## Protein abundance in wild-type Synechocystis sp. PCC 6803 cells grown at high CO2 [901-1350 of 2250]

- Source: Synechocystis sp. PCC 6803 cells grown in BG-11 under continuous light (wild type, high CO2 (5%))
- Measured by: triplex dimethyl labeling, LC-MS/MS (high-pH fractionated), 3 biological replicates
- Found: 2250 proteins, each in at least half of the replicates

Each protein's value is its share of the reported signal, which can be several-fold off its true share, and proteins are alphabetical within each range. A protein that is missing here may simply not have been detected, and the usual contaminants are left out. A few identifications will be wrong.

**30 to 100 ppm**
- accA, Acetyl-coenzyme A carboxylase carboxyl transferase subunit alpha
- accD, Acetyl-coenzyme A carboxylase carboxyl transferase subunit beta
- adhA, Aldehyde reductase AdhA
- anmK, Anhydro-N-acetylmuramic acid kinase
- aroK, Shikimate kinase
- arsI2/arsI1, Arsenate reductase ArsI2
- btpA, Photosystem I biogenesis protein BtpA
- carA, Carbamoyl phosphate synthase small chain
- ccmO, Carboxysome assembly protein CcmO
- ccmP, Carboxysome shell protein CcmP
- ccsB, Cytochrome c biogenesis protein CcsB
- cikA, Circadian input-output histidine kinase CikA
- cmpB, Bicarbonate transport system permease protein CmpB
- cmpC, Bicarbonate transport ATP-binding protein CmpC
- crhR, RNA helicase CrhR
- cugP, UTP--glucose-1-phosphate uridylyltransferase
- cysH, Phosphoadenosine 5'-phosphosulfate reductase
- cysS, Cysteine--tRNA ligase
- ddpX, D-alanyl-D-alanine dipeptidase
- der, GTPase Der
- dnaJ1, Chaperone protein DnaJ 1
- fabH, Beta-ketoacyl-[acyl-carrier-protein] synthase III
- fbp, Fructose-1,6-bisphosphatase class 1
- fmt, Methionyl-tRNA formyltransferase
- frmA, S-(hydroxymethyl)glutathione dehydrogenase
- gcvT, Aminomethyltransferase
- glk, Glucokinase
- glmM, Phosphoglucosamine mutase
- gtr, Glucose transport protein
- hhoB, Putative serine protease HhoB
- hisB, Imidazoleglycerol-phosphate dehydratase
- hisH, Imidazole glycerol phosphate synthase subunit HisH
- hisI, Histidine biosynthesis bifunctional protein HisIE
- hisZ, ATP phosphoribosyltransferase regulatory subunit
- hliD, High light-inducible protein HliD
- hom, Homoserine dehydrogenase
- ispE, 4-diphosphocytidyl-2-C-methyl-D-erythritol kinase
- ispH, 4-hydroxy-3-methylbut-2-enyl diphosphate reductase
- kaiC1, Circadian clock oscillator protein KaiC 1
- kaiC3, Circadian clock protein KaiC3
- lepB2, Probable signal peptidase I-2
- lpxA, Acyl-[acyl-carrier-protein]--UDP-N-acetylglucosamine O-acyltransferase
- lpxB, Lipid-A-disaccharide synthase
- lpxD, UDP-3-O-acylglucosamine N-acyltransferase
- metG, Methionine--tRNA ligase
- mfd, Transcription-repair-coupling factor
- mnmE, tRNA modification GTPase MnmE
- murC, UDP-N-acetylmuramate--L-alanine ligase
- murD, UDP-N-acetylmuramoylalanine--D-glutamate ligase
- murQ, N-acetylmuramic acid 6-phosphate etherase
- nadK1, NAD kinase 1
- narB, Nitrate reductase
- ndhA, NAD(P)H-quinone oxidoreductase subunit 1
- ndhD1, NAD(P)H-quinone oxidoreductase chain 4-1
- ndhG, NAD(P)H-quinone oxidoreductase chain 6
- nhaS3, High-affinity Na(+)/H(+) antiporter NhaS3
- nrdR, Transcriptional repressor NrdR
- nrtB, Nitrate import permease protein NrtB
- pcyA, Phycocyanobilin:ferredoxin oxidoreductase
- phaE, Poly(3-hydroxyalkanoate) polymerase subunit PhaE
- ppsA, Phosphoenolpyruvate synthase
- prfC, Peptide chain release factor 3
- proA2, Gamma-glutamyl phosphate reductase 2
- psaK2, Photosystem I reaction center subunit PsaK 2
- psbY, Photosystem II reaction center protein Y
- purK, N5-carboxyaminoimidazole ribonucleotide synthase
- purM, Phosphoribosylformylglycinamidine cyclo-ligase
- purT, Formate-dependent phosphoribosylglycinamide formyltransferase
- pyrB, Aspartate carbamoyltransferase catalytic subunit
- pyrC, Dihydroorotase
- pyrD, Dihydroorotate dehydrogenase (quinone)
- pyrF, Orotidine 5'-phosphate decarboxylase
- queF, NADPH-dependent 7-cyano-7-deazaguanine reductase
- raf1, RuBisCO accumulation factor 1
- rbcX, RuBisCO chaperone RbcX
- rimP, Ribosome maturation factor RimP
- rnhA, Ribonuclease HI
- rpaA, DNA-binding dual master transcriptional regulator RpaA
- rsfS, Ribosomal silencing factor RsfS
- rub, Rubredoxin
- secY, Protein translocase subunit SecY
- sigC, Probable RNA polymerase sigma-C factor
- sll0007, Sll0007 protein
- sll0008, unknown protein
- sll0023, Sll0023 protein
- sll0033, carotene isomerase
- sll0034, putative carboxypeptidase
- sll0036, Uncharacterized protein sll0036
- sll0044, unknown protein
- sll0048, unknown protein
- sll0066, unknown protein
- sll0068, unknown protein
- sll0148, Sll0148 protein
- sll0169, cell division protein Ftn2 homolog
- sll0176, Sll0176 protein
- sll0195, probable ATP-dependent protease
- sll0207, glucose-1-phosphate thymidylyltransferase
- sll0254, probable phytoene dehydrogenase Rieske iron-sulfur component
- sll0268, Sll0268 protein
- sll0335, Uncharacterized protein sll0335
- sll0350, Sll0350 protein
- sll0394, unknown protein
- sll0396, two-component response regulator OmpR subfamily
- sll0400, Uncharacterized protein sll0400
- sll0410, Putative esterase sll0410
- sll0414, Sll0414 protein
- sll0415, Uncharacterized ABC transporter ATP-binding protein sll0415
- sll0443, unknown protein
- sll0445, unknown protein
- sll0446, unknown protein
- sll0451, UPF0039 protein sll0451
- sll0489, ATP-binding protein of ABC transporter
- sll0497, Sll0497 protein
- sll0499, Sll0499 protein
- sll0540, phosphate-binding protein PstS homolog
- sll0563, unknown protein
- sll0575, probable lipopolysaccharide ABC transporter ATP binding subunit
- sll0595, unknown protein
- sll0630, unknown protein
- sll0647, unknown protein
- sll0659, Sll0659 protein
- sll0672, cation-transporting p-type ATPase PacL
- sll0676, Sll0676 protein
- sll0682, phosphate transport system permease protein PstA homolog
- sll0685, Sll0685 protein
- sll0721, unknown protein
- sll0736, Sll0736 protein
- sll0752, Sll0752 protein
- sll0761, unknown protein
- sll0783, unknown protein
- sll0816, Uncharacterized oxidoreductase sll0816
- sll0828, Putative amidase
- sll0909, unknown protein
- sll0921, two-component response regulator NarL subfamily
- sll0936, Uncharacterized protein sll0936
- sll0943, unknown protein
- sll0944, Uncharacterized protein sll0944
- sll1009, unknown protein
- sll1023, succinyl-CoA synthetase beta chain
- sll1062, unknown protein
- sll1071, Sll1071 protein
- sll1104, periplasmic substrate-binding protein of a TRAP-type permease that mediates sodium-dependent glutamate transport GtrC
- sll1118, UPF0145 protein sll118
- sll1127, 1,4-dihydroxy-2-naphthoate synthase
- sll1142, Sll1142 protein
- sll1143, ATP-dependent helicase PcrA
- sll1163, unknown protein
- sll1178, Uncharacterized protein sll1178
- sll1217, unknown protein
- sll1224, hydrogenase subunit of the bidirectional hydrogenase
- sll1242, Uncharacterized methyltransferase sll1242
- sll1253, A-adding tRNA nucleotidyltransferase
- sll1258, dCTP deaminase
- sll1265, unknown protein
- sll1270, periplasmic substrate-binding and integral membrane protein of the ABC-type Bgt permease for basic amino acids and glutamine BgtB
- sll1271, probable porin
- sll1280, Sll1280 protein
- sll1284, esterase
- sll1296, two-component hybrid sensor and regulator
- sll1304, Probable ketose 3-epimerase
- sll1315, unknown protein
- sll1349, phosphoglycolate phosphatase
- sll1359, unknown protein
- sll1370, mannose-1-phosphate guanylyltransferase
- sll1371, cAMP receptor protein, essential for motility
- sll1378, periplasmic protein, function unknown
- sll1381, Sll1381 protein
- sll1382, ferredoxin, petF-like protein
- sll1384, similar to DnaJ protein
- sll1446, Sll1446 protein
- sll1461, Sll1461 protein
- sll1481, ABC-transporter membrane fusion protein
- sll1496, mannose-1-phosphate guanyltransferase
- sll1514, 16.6 kDa small heat shock protein, molecular chaperone
- sll1530, unknown protein
- sll1537, similar to mutator MutT protein
- sll1563, unknown protein
- sll1570, unknown protein
- sll1573, Sll1573 protein
- sll1575, a part of spkA: serine/threonine protein kinase, regulates cellular motility ( disrupted by frameshift mutation)
- sll1584, ferredoxin like protein
- sll1613, Uncharacterized protein sll1613
- sll1623, ABC transporter ATP-binding protein
- sll1641, glutamate decarboxylase
- sll1652, Sll1652 protein
- sll1660, Sll1660 protein
- sll1696, Sll1696 protein
- sll1702, Ycf51-like protein
- sll1739, unknown protein
- sll1770, Uncharacterized protein sll1770
- sll1863, unknown protein
- sll1866, L-threonylcarbamoyladenylate synthase
- sll1880, UPF0047 protein sll1880
- sll1884, Sll1884 protein
- sll1905, two-component hybrid sensor and regulator
- sll1913, Sll1913 protein
- sll1927, ABC transporter ATP-binding protein
- sll1937, ferric uptake regulation protein
- sll1940, Sll1940 protein
- sll1956, Sll1956 protein
- sll1967, Uncharacterized RNA methyltransferase sll1967
- sll2002, Sll2002 protein
- sll5033, Sll5033 protein
- sll5066, probable plasmid partitioning protein, ParA family
- sll5075, Sll5075 protein
- sll5079, probable short chain dehydrogenase
- sll6060, probable acetyltransferase
- sll7043, unknown protein
- sll7086, unknown protein
- sll7090, unknown protein
- slr0007, probable sugar-phosphate nucleotidyltransferase
- slr0089, gamma-tocopherol methyltransferase
- slr0145, unknown protein
- slr0150, ferredoxin, petF-like protein
- slr0162, a part of pilC, pilin biogenesis protein, required for twitching motility
- slr0184, unknown protein
- slr0192, Slr0192 protein
- slr0201, heterodisulfide reductase subunit B
- slr0209, unknown protein
- slr0217, Slr0217 protein
- slr0226, unknown protein
- slr0251, ATP-binding protein of ABC transporter
- slr0315, probable oxidoreductase
- slr0325, Slr0325 protein
- slr0328, Putative low molecular weight protein-tyrosine-phosphatase slr0328
- slr0334, unknown protein
- slr0338, probable oxidoreductase
- slr0378, similar to 7-beta-(4-carbaxybutanamido)cephalosporanic acid acylase
- slr0380, Slr0380 protein
- slr0384, sulfoquinovosyldiacylglycerol biosynthesis protein SqdX
- slr0397, Slr0397 protein
- slr0427, CinA-like protein
- slr0443, Slr0443 protein
- slr0451, putative helicase
- slr0458, unknown protein
- slr0459, Slr0459 protein
- slr0467, conserved component of ABC transporter for natural amino acids
- slr0502, cobalamin synthesis protein cobW homolog
- slr0503, Ycf66-like protein
- slr0516, Uncharacterized protein slr0516
- slr0534, probable transglycosylase
- slr0535, protease
- slr0565, Slr0565 protein
- slr0581, unknown protein
- slr0591, ribonucleoside-diphosphate reductase beta chain
- slr0613, Slr0613 protein
- slr0619, Slr0619 protein
- slr0626, probable glycosyltransferase
- slr0634, unknown protein
- slr0637, Slr0637 protein
- slr0651, Slr0651 protein
- slr0654, unknown protein
- slr0667, unknown protein
- slr0692, hypothetical protein YCF45
- slr0698, Slr0698 protein
- slr0699, unknown protein
- slr0723, Slr0723 protein
- slr0739, geranylgeranyl pyrophosphate synthase
- slr0755, Slr0755 protein
- slr0773, Slr0773 protein
- slr0804, probable D-alanyl-D-alanine carboxypeptidase
- slr0806, Slr0806 protein
- slr0809, dTDP-glucose 4,6-dehydratase
- slr0816, Slr0816 protein
- slr0863, Metalloprotease slr0863
- slr0865, Slr0865 protein
- slr0903, Uncharacterized protein slr0903
- slr0918, Methionine aminopeptidase A
- slr0930, Slr0930 protein
- slr0937, unknown protein
- slr0941, Slr0941 protein
- slr0948, Slr0948 protein
- slr0955, Uncharacterized tRNA/rRNA methyltransferase slr0955
- slr0971, Slr0971 protein
- slr0989, Probable transcriptional regulatory protein slr0989
- slr1039, Slr1039 protein
- slr1046, putative TatA protein
- slr1047, hypothetical protein
- slr1071, unknown protein
- slr1076, probable glycosyltransferase
- slr1101, Universal stress protein Slr1101
- slr1110, Slr1110 protein
- slr1116, Slr1116 protein
- slr1178, Slr1178 protein
- slr1188, hypothetical protein
- slr1216, Mg2+ transport protein
- slr1218, Slr1218 protein
- slr1224, ATP-binding protein of sugar ABC transporter
- slr1230, Universal stress protein Slr1230
- slr1232, unknown protein
- slr1258, unknown protein
- slr1259, Slr1259 protein
- slr1302, protein involved in constitutive low affinity CO2 uptake
- slr1334, phosphoglucomutase/phosphomannomutase
- slr1340, unknown protein
- slr1353, Uncharacterized protein slr1353
- slr1362, Slr1362 protein
- slr1363, Slr1363 protein
- slr1368, precorrin decarbocylase
- slr1385, unknown protein
- slr1403, unknown protein
- slr1416, similar to MorR protein
- slr1419, Uncharacterized SufE-like protein slr1419
- slr1431, Slr1431 protein
- slr1435, PmbA protein homolog
- slr1438, Slr1438 protein
- slr1448, fructokinase
- slr1467, precorrin isomerase
- slr1468, Tymocyte protein cThy28kD
- slr1501, probable acetyltransferase
- slr1519, hypothetical protein
- slr1537, unknown protein
- slr1565, Uncharacterized protein slr1565
- slr1571, unknown protein
- slr1579, Slr1579 protein
- slr1597, chromosome partitioning ATPase, ParA family
- slr1610, putative C-3 methyl transferase
- slr1613, Slr1613 protein
- slr1615, perosamine synthetase
- slr1616, unknown protein
- slr1644, Slr1644 protein
- slr1648, Slr1648 protein
- slr1658, unknown protein
- slr1693, two-component response regulator PatA subfamily
- slr1704, Slr1704 protein
- slr1717, Uncharacterized protein slr1717
- slr1735, ATP-binding subunit of the ABC-type Bgt permease for basic amino acids and glutamine
- slr1739, photosystem II 13 kDa protein homolog
- slr1742, probable cobyric acid synthase
- slr1762, Slr1762 protein
- slr1764, Uncharacterized protein slr1764
- slr1773, unknown protein
- slr1784, biliverdin reductase
- slr1800, Slr1800 protein
- slr1819, Uncharacterized protein slr1819
- slr1826, Slr1826 protein
- slr1837, two-component system response regulator OmpR subfamily
- slr1865, unknown protein
- slr1877, 2-hydroxyhepta-2,4-diene-1,7-dioate isomerase
- slr1896, Slr1896 protein
- slr1897, periplasmic sugar-binding protein of ABC transporter
- slr1907, Slr1907 protein
- slr1915, Slr1915 protein
- slr1924, D-alanyl-D-alanine carboxypeptidase, periplasmic protein
- slr1928, type 4 pilin-like protein
- slr1931, type 4 pilin-like protein
- slr1933, dTDP-4-dehydrorhamnose 3,5-epimerase
- slr1951, Slr1951 protein
- slr1962, probable extracellular solute-binding protein
- slr1971, Slr1971 protein
- slr1975, N-acylglucosamine 2-epimerase
- slr2000, Slr2000 protein
- slr2018, unknown protein
- slr2046, unknown protein
- slr2072, L-threonine deaminase
- slr2105, Slr2105 protein
- slr2123, similar to D-3-phosphoglycerate dehydrogenase
- slr2124, 3-oxoacyl-[acyl-carrier protein] reductase
- slr2131, RND multidrug efflux transporter
- slr2141, Methylenetetrahydrofolate reductase
- slr5082, Slr5082 protein
- slr5088, probable short-chain dehydrogenase
- slr5126, unknown protein
- slr6012, unknown protein
- slr6042, probable cation efflux system protein, czcB homolog
- slr6044, Slr6044 protein
- slr6096, type I restriction-modification system, M subunit (fragment)
- slr7011, unknown protein
- slr7073, Slr7073 protein
- slr8030, Slr8030 protein
- sml0011, hypothetical protein
- smpB, SsrA-binding protein
- speA1, Biosynthetic arginine decarboxylase 1
- speA2, Biosynthetic arginine decarboxylase 2
- speB1, N(1)-aminopropylagmatine ureohydrolase
- spkC, Serine/threonine-protein kinase C
- ssl0483, Ssl0483 protein
- ssl0564, transcriptional regulator
- ssl0787, unknown protein
- ssl0832, Ssl0832 protein
- ssl1328, hypothetical protein
- ssl1377, hypothetical protein
- ssl1533, unknown protein
- ssl1762, hypothetical protein
- ssl1918, Ssl1918 protein
- ssl2148, Ssl2148 protein
- ssl2245, unknown protein
- ssl2667, an assembly factor for iron-sulfur culsters
- ssl2717, Ssl2717 protein
- ssl2807, hypothetical protein
- ssl2814, unknown protein
- ssl3389, hypothetical protein
- ssl3451, Ssl3451 protein
- ssl7004, probable plasmid stability protein
- ssr0102, hypothetical protein YCF40
- ssr0332, Ssr0332 protein
- ssr0693, unknown protein
- ssr1114, Ssr1114 protein
- ssr1765, UPF0150 protein ssr1765
- ssr2047, Ssr2047 protein
- ssr2049, unknown protein
- ssr2406, unknown protein
- ssr2551, Ssr2551 protein
- ssr2781, Ssr2781 protein
- ssr3188, Ssr3188 protein
- ssr3304, Ssr3304 protein
- ssr3402, Uncharacterized protein ssr3402
- ssr5009, unknown protein
- ssr9202, unknown protein
- suhB, Inositol-1-monophosphatase
- thiE, Thiamine-phosphate synthase
- thiO/thiG, Bifunctional protein ThiO/ThiG
- thrB, Homoserine kinase
- tmk, Thymidylate kinase
- trmD, tRNA (guanine-N(1)-)-methyltransferase
- trmFO, Methylenetetrahydrofolate--tRNA-(uracil-5-)-methyltransferase TrmFO
- trpE2, Anthranilate synthase component I-like protein
- tyrS, Tyrosine--tRNA ligase
- ureC, Urease subunit alpha
- ureG, Urease accessory protein UreG
- ydiU, Protein nucleotidyltransferase YdiU
- ziaA, Zinc-transporting ATPase

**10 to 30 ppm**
- coaE, Dephospho-CoA kinase
- gmhA, Phosphoheptose isomerase
- panC/cmk, Bifunctional pantoate ligase/cytidylate kinase
- pdxA, 4-hydroxythreonine-4-phosphate dehydrogenase
- proB, Glutamate 5-kinase
- sll0096, Sll0096 protein
- sll0441, unknown protein
- sll0565, Sll0565 protein
- sll0586, Sll0586 protein
- sll0702, unknown protein
- sll0911, unknown protein
- sll0913, Sll0913 protein
- sll1039, Sll1039 protein
- sll1226, hydrogenase subunit of the bidirectional hydrogenase
- sll1252, Sll1252 protein
- sll1290, Uncharacterized ribonuclease sll1290
- sll1333, unknown protein
- sll1455, Sll1455 protein
- sll1546, exopolyphosphatase
- sll1675, Sll1675 protein
- sll1872, transcriptional regulator
- sll1897, Sll1897 protein
- slr0243, Slr0243 protein
- slr0646, probable D-alanyl-D-alanine carboxypeptidase
- slr1053, unknown protein
- slr1109, similar to ankyrin
- slr1923, Slr1923 protein
- slr2041, probable two-component response regulator